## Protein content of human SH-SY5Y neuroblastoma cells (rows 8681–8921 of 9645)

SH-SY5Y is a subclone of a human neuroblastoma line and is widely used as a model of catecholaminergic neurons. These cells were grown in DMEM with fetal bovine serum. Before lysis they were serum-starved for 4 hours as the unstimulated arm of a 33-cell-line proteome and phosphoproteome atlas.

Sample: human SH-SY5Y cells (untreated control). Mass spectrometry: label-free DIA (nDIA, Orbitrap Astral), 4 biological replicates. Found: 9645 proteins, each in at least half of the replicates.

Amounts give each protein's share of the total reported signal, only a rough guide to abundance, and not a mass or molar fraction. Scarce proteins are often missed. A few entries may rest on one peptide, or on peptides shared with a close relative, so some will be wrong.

| gene | accession | name | abundance (ppm) |
| --- | --- | --- | --- |
| ZKSCAN2 | Q63HK3 | Zinc finger protein with KRAB and SCAN domains 2 | 2.6 |
| GALNT11 | Q8NCW6 | Polypeptide N-acetylgalactosaminyltransferase 11 | 2.6 |
| ANKRD13B | Q86YJ7 | Ankyrin repeat domain-containing protein 13B | 2.6 |
| CEMIP2 | Q9UHN6 | Cell surface hyaluronidase CEMIP2 | 2.6 |
| SCMH1 | Q96GD3 | Polycomb protein SCMH1 | 2.6 |
| RAD51D | O75771 | DNA repair protein RAD51 homolog 4 | 2.6 |
| SIVA1 | O15304 | Apoptosis regulatory protein Siva | 2.6 |
| FAM186A | A6NE01 | Protein FAM186A | 2.6 |
| NMB | P08949 | Neuromedin-B | 2.6 |
| MCPH1 | Q8NEM0 | Microcephalin | 2.6 |
| GPR161 | Q8N6U8 | G-protein coupled receptor 161 | 2.6 |
| LMO3 | Q8TAP4 | LIM domain only protein 3 | 2.6 |
| BICC1 | Q9H694 | Protein bicaudal C homolog 1 | 2.6 |
| SLC25A30 | Q5SVS4 | Kidney mitochondrial carrier protein 1 | 2.6 |
| ZNF581 | Q9P0T4 | Zinc finger protein 581 | 2.6 |
| TTC39A | Q5SRH9 | Tetratricopeptide repeat protein 39A | 2.6 |
| CNTN4 | Q8IWV2 | Contactin-4 | 2.6 |
| C6orf136 | Q5SQH8 | Uncharacterized protein C6orf136 | 2.6 |
| TMCC3 | Q9ULS5 | Transmembrane and coiled-coil domain protein 3 | 2.6 |
| SREBF1 | P36956 | Sterol regulatory element-binding protein 1 | 2.6 |
| ZNF195 | O14628 | Zinc finger protein 195 | 2.6 |
| TTLL5 | Q6EMB2 | Tubulin polyglutamylase TTLL5 | 2.6 |
| SCARA3 | Q6AZY7 | Scavenger receptor class A member 3 | 2.6 |
| FOXC1 | Q12948 | Forkhead box protein C1 | 2.6 |
| ZNF273 | Q14593 | Zinc finger protein 273 | 2.6 |
| SEMA3A | Q14563 | Semaphorin-3A | 2.6 |
| MTERF2 | Q49AM1 | Transcription termination factor 2, mitochondrial | 2.6 |
| RNF167 | Q9H6Y7 | E3 ubiquitin-protein ligase RNF167 | 2.6 |
| UBXN2A | P68543 | UBX domain-containing protein 2A | 2.6 |
| S100PBP | Q96BU1 | S100P-binding protein | 2.6 |
| FAM50B | Q9Y247 | Protein FAM50B | 2.6 |
| MBTPS2 | O43462 | Membrane-bound transcription factor site-2 protease | 2.6 |
| FAAH | O00519 | Fatty-acid amide hydrolase 1 | 2.6 |
| MTMR7 | Q9Y216 | Phosphatidylinositol-3-phosphate phosphatase MTMR7 | 2.6 |
| ATXN7L3 | Q14CW9 | Ataxin-7-like protein 3 | 2.6 |
| LAMC3 | Q9Y6N6 | Laminin subunit gamma-3 | 2.6 |
| TTC9B | Q8N6N2 | Tetratricopeptide repeat protein 9B | 2.6 |
| PNMA5 | Q96PV4 | Paraneoplastic antigen-like protein 5 | 2.6 |
| NEXN | Q0ZGT2 | Nexilin | 2.6 |
| FUT4 | P22083 | Alpha-(1,3)-fucosyltransferase 4 | 2.6 |
| B3GNT2 | Q9NY97 | N-acetyllactosaminide beta-1,3-N-acetylglucosaminyltransferase 2 | 2.6 |
| ZNHIT1 | O43257 | Zinc finger HIT domain-containing protein 1 | 2.6 |
| SIMC1 | Q8NDZ2 | SUMO-interacting motif-containing protein 1 | 2.6 |
| ZBTB48 | P10074 | Zinc finger and BTB domain-containing protein 48 | 2.6 |
| C4orf46 | Q504U0 | Renal cancer differentiation gene 1 protein | 2.6 |
| CRPPA | A4D126 | D-ribitol-5-phosphate cytidylyltransferase | 2.6 |
| PPFIA4 | O75335 | Liprin-alpha-4 | 2.6 |
| APBA3 | O96018 | Amyloid-beta A4 precursor protein-binding family A member 3 | 2.6 |
| IRF5 | Q13568 | Interferon regulatory factor 5 | 2.6 |
| MPHOSPH9 | Q99550 | M-phase phosphoprotein 9 | 2.6 |
| KIFC3 | Q9BVG8 | Kinesin-like protein KIFC3 | 2.6 |
| SUGCT | Q9HAC7 | Succinyl-CoA:glutarate CoA-transferase | 2.5 |
| JUNB | P17275 | Transcription factor JunB | 2.5 |
| PDE7A | Q13946 | High affinity 3',5'-cyclic-AMP phosphodiesterase 7A | 2.5 |
| NLGN2 | Q8NFZ4 | Neuroligin-2 | 2.5 |
| ACVR1 | Q04771 | Activin receptor type-1 | 2.5 |
| B9D2 | Q9BPU9 | B9 domain-containing protein 2 | 2.5 |
| CGNL1 | Q0VF96 | Cingulin-like protein 1 | 2.5 |
| LPIN3 | Q9BQK8 | Phosphatidate phosphatase LPIN3 | 2.5 |
| H2BK1 | A0A2R8Y619 | Histone H2B type 2-K1 | 2.5 |
| DMGDH | Q9UI17 | Dimethylglycine dehydrogenase, mitochondrial | 2.5 |
| SSX2IP | Q9Y2D8 | Afadin- and alpha-actinin-binding protein | 2.5 |
| IPP | Q9Y573 | Actin-binding protein IPP | 2.5 |
| ACTMAP | Q5BKX5 | Actin maturation protease | 2.5 |
| MBNL3 | Q9NUK0 | Muscleblind-like protein 3 | 2.5 |
| PDE8A | O60658 | High affinity cAMP-specific and IBMX-insensitive 3',5'-cyclic phosphodiesterase 8A | 2.5 |
| OTUD3 | Q5T2D3 | OTU domain-containing protein 3 | 2.5 |
| TPGS2 | Q68CL5 | Tubulin polyglutamylase complex subunit 2 | 2.5 |
| TENT4A | Q5XG87 | Terminal nucleotidyltransferase 4A | 2.5 |
| FNIP2 | Q9P278 | Folliculin-interacting protein 2 | 2.5 |
| TMEM100 | Q9NV29 | Transmembrane protein 100 | 2.5 |
| DENND5A | Q6IQ26 | DENN domain-containing protein 5A | 2.5 |
| ZNF480 | Q8WV37 | Zinc finger protein 480 | 2.5 |
| SERAC1 | Q96JX3 | Protein SERAC1 | 2.5 |
| SRGAP3 | O43295 | SLIT-ROBO Rho GTPase-activating protein 3 | 2.5 |
| IKZF5 | Q9H5V7 | Zinc finger protein Pegasus | 2.5 |
| NDUFA1 | O15239 | NADH dehydrogenase [ubiquinone] 1 alpha subcomplex subunit 1 | 2.5 |
| TASP1 | Q9H6P5 | Threonine aspartase 1 | 2.5 |
| PTX3 | P26022 | Pentraxin-related protein PTX3 | 2.5 |
| DNAJB9 | Q9UBS3 | DnaJ homolog subfamily B member 9 | 2.5 |
| ALX1 | Q15699 | ALX homeobox protein 1 | 2.5 |
| ZNF518A | Q6AHZ1 | Zinc finger protein 518A | 2.5 |
| C9orf40 | Q8IXQ3 | Uncharacterized protein C9orf40 | 2.5 |
| VASH1 | Q7L8A9 | Tubulinyl-Tyr carboxypeptidase 1 | 2.5 |
| ELN | P15502 | Elastin | 2.5 |
| COL14A1 | Q05707 | Collagen alpha-1(XIV) chain | 2.5 |
| LRRC28 | Q86X40 | Leucine-rich repeat-containing protein 28 | 2.5 |
| JRK | O75564 | Jerky protein homolog | 2.5 |
| C14orf93 | Q9H972 | Uncharacterized protein C14orf93 | 2.5 |
| CD248 | Q9HCU0 | Endosialin | 2.5 |
| DCLRE1A | Q6PJP8 | DNA cross-link repair 1A protein | 2.5 |
| SLC2A6 | Q9UGQ3 | Solute carrier family 2, facilitated glucose transporter member 6 | 2.5 |
| TEPSIN | Q96N21 | AP-4 complex accessory subunit Tepsin | 2.5 |
| LRIG2 | O94898 | Leucine-rich repeats and immunoglobulin-like domains protein 2 | 2.5 |
| PCDH18 | Q9HCL0 | Protocadherin-18 | 2.5 |
| CDCA7 | Q9BWT1 | Cell division cycle-associated protein 7 | 2.5 |
| THAP7 | Q9BT49 | THAP domain-containing protein 7 | 2.5 |
| PXYLP1 | Q8TE99 | 2-phosphoxylose phosphatase 1 | 2.5 |
| ADCK5 | Q3MIX3 | Uncharacterized aarF domain-containing protein kinase 5 | 2.5 |
| HDX | Q7Z353 | Highly divergent homeobox | 2.5 |
| C16orf87 | Q6PH81 | UPF0547 protein C16orf87 | 2.5 |
| TAF11 | Q15544 | Transcription initiation factor TFIID subunit 11 | 2.5 |
| ZNF335 | Q9H4Z2 | Zinc finger protein 335 | 2.5 |
| SLC8A1 | P32418 | Sodium/calcium exchanger 1 | 2.5 |
| ARHGEF25 | Q86VW2 | Rho guanine nucleotide exchange factor 25 | 2.4 |
| IGSF9 | Q9P2J2 | Protein turtle homolog A | 2.4 |
| FAM110B | Q8TC76 | Protein FAM110B | 2.4 |
| VAV1 | P15498 | Proto-oncogene vav | 2.4 |
| ITPRIPL1 | Q6GPH6 | Inositol 1,4,5-trisphosphate receptor-interacting protein-like 1 | 2.4 |
| PDZD4 | Q76G19 | PDZ domain-containing protein 4 | 2.4 |
| TWIST1 | Q15672 | Twist-related protein 1 | 2.4 |
| COA8 | Q96IL0 | Cytochrome c oxidase assembly factor 8 | 2.4 |
| ZNF675 | Q8TD23 | Zinc finger protein 675 | 2.4 |
| EVI5L | Q96CN4 | EVI5-like protein | 2.4 |
| ACAP3 | Q96P50 | Arf-GAP with coiled-coil, ANK repeat and PH domain-containing protein 3 | 2.4 |
| FAM110A | Q9BQ89 | Protein FAM110A | 2.4 |
| RFXANK | O14593 | DNA-binding protein RFXANK | 2.4 |
| CEP170B | Q9Y4F5 | Centrosomal protein of 170 kDa protein B | 2.4 |
| LIN52 | Q52LA3 | Protein lin-52 homolog | 2.4 |
| CDT1 | Q9H211 | DNA replication factor Cdt1 | 2.4 |
| PWP2 | Q15269 | Periodic tryptophan protein 2 homolog | 2.4 |
| ASTN2 | O75129 | Astrotactin-2 | 2.4 |
| ABHD14A | Q9BUJ0 | Protein ABHD14A | 2.4 |
| ZNF180 | Q9UJW8 | Zinc finger protein 180 | 2.4 |
| HHAT | Q5VTY9 | Protein-cysteine N-palmitoyltransferase HHAT | 2.4 |
| CUX2 | O14529 | Homeobox protein cut-like 2 | 2.4 |
| NR1D2 | Q14995 | Nuclear receptor subfamily 1 group D member 2 | 2.4 |
| ZNF410 | Q86VK4 | Zinc finger protein 410 | 2.4 |
| SAMD13 | Q5VXD3 | Sterile alpha motif domain-containing protein 13 | 2.4 |
| BMI1 | P35226 | Polycomb complex protein BMI-1 | 2.4 |
| CEP68 | Q76N32 | Centrosomal protein of 68 kDa | 2.4 |
| FADS3 | Q9Y5Q0 | Fatty acid desaturase 3 | 2.4 |
| ZNF776 | Q68DI1 | Zinc finger protein 776 | 2.4 |
| TNFAIP8L1 | Q8WVP5 | Tumor necrosis factor alpha-induced protein 8-like protein 1 | 2.4 |
| ASNSD1 | Q9NWL6 | Asparagine synthetase domain-containing protein 1 | 2.4 |
| GFRA3 | O60609 | GDNF family receptor alpha-3 | 2.4 |
| PCGF5 | Q86SE9 | Polycomb group RING finger protein 5 | 2.4 |
| DLG4 | P78352 | Disks large homolog 4 | 2.4 |
| ZNF420 | Q8TAQ5 | Zinc finger protein 420 | 2.4 |
| DLC1 | Q96QB1 | Rho GTPase-activating protein 7 | 2.4 |
| TMCO3 | Q6UWJ1 | Transmembrane and coiled-coil domain-containing protein 3 | 2.4 |
| AMER1 | Q5JTC6 | APC membrane recruitment protein 1 | 2.4 |
| POLL | Q9UGP5 | DNA polymerase lambda | 2.4 |
| FGFR3 | P22607 | Fibroblast growth factor receptor 3 | 2.4 |
| SDHAF1 | A6NFY7 | Succinate dehydrogenase assembly factor 1, mitochondrial | 2.4 |
| KIF5A | Q12840 | Kinesin heavy chain isoform 5A | 2.4 |
| PRDM11 | Q9NQV5 | PR domain-containing protein 11 | 2.4 |
| HOXC9 | P31274 | Homeobox protein Hox-C9 | 2.4 |
| SNX21 | Q969T3 | Sorting nexin-21 | 2.4 |
| ICA1L | Q8NDH6 | Islet cell autoantigen 1-like protein | 2.4 |
| KMT5B | Q4FZB7 | Histone-lysine N-methyltransferase KMT5B | 2.4 |
| RCAN3 | Q9UKA8 | Calcipressin-3 | 2.4 |
| RBM48 | Q5RL73 | RNA-binding protein 48 | 2.4 |
| ZSWIM9 | Q86XI8 | Uncharacterized protein ZSWIM9 | 2.4 |
| TRAK2 | O60296 | Trafficking kinesin-binding protein 2 | 2.4 |
| EEIG2 | Q5T8I3 | EEIG family member 2 | 2.4 |
| IQCJ-SCHIP1 | B3KU38 | IQCJ-SCHIP1 readthrough transcript protein | 2.4 |
| CETP | P11597 | Cholesteryl ester transfer protein | 2.4 |
| PWWP2B | Q6NUJ5 | PWWP domain-containing protein 2B | 2.4 |
| DGCR6L | Q9BY27 | Protein DGCR6L | 2.3 |
| PTGER2 | P43116 | Prostaglandin E2 receptor EP2 subtype | 2.3 |
| CCDC126 | Q96EE4 | Coiled-coil domain-containing protein 126 | 2.3 |
| RNF113B | Q8IZP6 | RING finger protein 113B | 2.3 |
| ZNF446 | Q9NWS9 | Zinc finger protein 446 | 2.3 |
| ABCC10 | Q5T3U5 | ATP-binding cassette sub-family C member 10 | 2.3 |
| TCTN2 | Q96GX1 | Tectonic-2 | 2.3 |
| GNB5 | O14775 | Guanine nucleotide-binding protein subunit beta-5 | 2.3 |
| PHF21B | Q96EK2 | PHD finger protein 21B | 2.3 |
| PRKCQ | Q04759 | Protein kinase C theta type | 2.3 |
| SCAND3 | Q6R2W3 | SCAN domain-containing protein 3 | 2.3 |
| ZNF764 | Q96H86 | Zinc finger protein 764 | 2.3 |
| PKNOX1 | P55347 | Homeobox protein PKNOX1 | 2.3 |
| RELL1 | Q8IUW5 | RELT-like protein 1 | 2.3 |
| ITGB3BP | Q13352 | Centromere protein R | 2.3 |
| ZNF324 | O75467 | Zinc finger protein 324A | 2.3 |
| C1orf74 | Q96LT6 | UPF0739 protein C1orf74 | 2.3 |
| ZNF724 | A8MTY0 | Zinc finger protein 724 | 2.3 |
| CEP89 | Q96ST8 | Centrosomal protein of 89 kDa | 2.3 |
| FRAS1 | Q86XX4 | Extracellular matrix organizing protein FRAS1 | 2.3 |
| TFDP2 | Q14188 | Transcription factor Dp-2 | 2.3 |
| ARHGAP39 | Q9C0H5 | Rho GTPase-activating protein 39 | 2.3 |
| MINDY2 | Q8NBR6 | Ubiquitin carboxyl-terminal hydrolase MINDY-2 | 2.3 |
| NPHP4 | O75161 | Nephrocystin-4 | 2.3 |
| CHRNB2 | P17787 | Neuronal acetylcholine receptor subunit beta-2 | 2.3 |
| RAB3IL1 | Q8TBN0 | Guanine nucleotide exchange factor for Rab-3A | 2.3 |
| PLCL1 | Q15111 | Inactive phospholipase C-like protein 1 | 2.3 |
| NEDD9 | Q14511 | Enhancer of filamentation 1 | 2.3 |
| TSHZ3 | Q63HK5 | Teashirt homolog 3 | 2.3 |
| LINGO2 | Q7L985 | Leucine-rich repeat and immunoglobulin-like domain-containing nogo receptor-interacting protein 2 | 2.3 |
| ZFP37 | Q9Y6Q3 | Zinc finger protein 37 homolog | 2.3 |
| ZNF91 | Q05481 | Zinc finger protein 91 | 2.3 |
| XYLT2 | Q9H1B5 | Xylosyltransferase 2 | 2.3 |
| ZNF711 | Q9Y462 | Zinc finger protein 711 | 2.3 |
| FAM118A | Q9NWS6 | Protein FAM118A | 2.3 |
| ZBTB3 | Q9H5J0 | Zinc finger and BTB domain-containing protein 3 | 2.3 |
| TM2D1 | Q9BX74 | TM2 domain-containing protein 1 | 2.3 |
| TAF4B | Q92750 | Transcription initiation factor TFIID subunit 4B | 2.3 |
| SSBP4 | Q9BWG4 | Single-stranded DNA-binding protein 4 | 2.3 |
| SLC9B2 | Q86UD5 | Sodium/hydrogen exchanger 9B2 | 2.3 |
| CRY2 | Q49AN0 | Cryptochrome-2 | 2.3 |
| DGCR6 | Q14129 | Protein DGCR6 | 2.3 |
| TCAIM | Q8N3R3 | T-cell activation inhibitor, mitochondrial | 2.3 |
| ARSD | P51689 | Arylsulfatase D | 2.3 |
| TRIM59 | Q8IWR1 | Tripartite motif-containing protein 59 | 2.3 |
| SLC35A1 | P78382 | CMP-sialic acid transporter | 2.3 |
| ZBTB25 | P24278 | Zinc finger and BTB domain-containing protein 25 | 2.3 |
| HSP90AA4P | Q58FG1 | Putative heat shock protein HSP 90-alpha A4 | 2.3 |
| DGKI | O75912 | Diacylglycerol kinase iota | 2.3 |
| GLRX2 | Q9NS18 | Glutaredoxin-2, mitochondrial | 2.3 |
| TMEM183A | Q8IXX5 | Transmembrane protein 183A | 2.3 |
| ZNF12 | P17014 | Zinc finger protein 12 | 2.3 |
| POC1B | Q8TC44 | POC1 centriolar protein homolog B | 2.3 |
| ZNF670 | Q9BS34 | Zinc finger protein 670 | 2.2 |
| SLC12A6 | Q9UHW9 | Solute carrier family 12 member 6 | 2.2 |
| RUSC2 | Q8N2Y8 | AP-4 complex accessory subunit RUSC2 | 2.2 |
| LOXL3 | P58215 | Lysyl oxidase homolog 3 | 2.2 |
| PAX5 | Q02548 | Paired box protein Pax-5 | 2.2 |
| PIGH | Q14442 | Phosphatidylinositol N-acetylglucosaminyltransferase subunit H | 2.2 |
| OCC1 | Q8TAD7 | Overexpressed in colon carcinoma 1 protein | 2.2 |
| PPTC7 | Q8NI37 | Protein phosphatase PTC7 homolog | 2.2 |
| HIGD2A | Q9BW72 | HIG1 domain family member 2A, mitochondrial | 2.2 |
| B3GALNT1 | O75752 | UDP-GalNAc:beta-1,3-N-acetylgalactosaminyltransferase 1 | 2.2 |
| C2orf42 | Q9NWW7 | Uncharacterized protein C2orf42 | 2.2 |
| CEP104 | O60308 | Centrosomal protein of 104 kDa | 2.2 |
| PHACTR1 | Q9C0D0 | Phosphatase and actin regulator 1 | 2.2 |
| RBM18 | Q96H35 | Probable RNA-binding protein 18 | 2.2 |
| CETN3 | O15182 | Centrin-3 | 2.2 |
| RGS5 | O15539 | Regulator of G-protein signaling 5 | 2.2 |
| BRF2 | Q9HAW0 | Transcription factor IIIB 50 kDa subunit | 2.2 |
| CHCHD10 | Q8WYQ3 | Coiled-coil-helix-coiled-coil-helix domain-containing protein 10, mitochondrial | 2.2 |
| CASP9 | P55211 | Caspase-9 | 2.2 |
| AZI2 | Q9H6S1 | 5-azacytidine-induced protein 2 | 2.2 |
| SERPINB7 | O75635 | Serpin B7 | 2.2 |
| NDST2 | P52849 | Bifunctional heparan sulfate N-deacetylase/N-sulfotransferase 2 | 2.2 |
| MTF1 | Q14872 | Metal regulatory transcription factor 1 | 2.2 |
| SEMA4D | Q92854 | Semaphorin-4D | 2.2 |
| EFCAB7 | A8K855 | EF-hand calcium-binding domain-containing protein 7 | 2.2 |
| ZFP1 | Q6P2D0 | Zinc finger protein 1 homolog | 2.2 |
| SSBP2 | P81877 | Single-stranded DNA-binding protein 2 | 2.2 |
| DBNDD1 | Q9H9R9 | Dysbindin domain-containing protein 1 | 2.2 |
| LACC1 | Q8IV20 | Purine nucleoside phosphorylase LACC1 | 2.2 |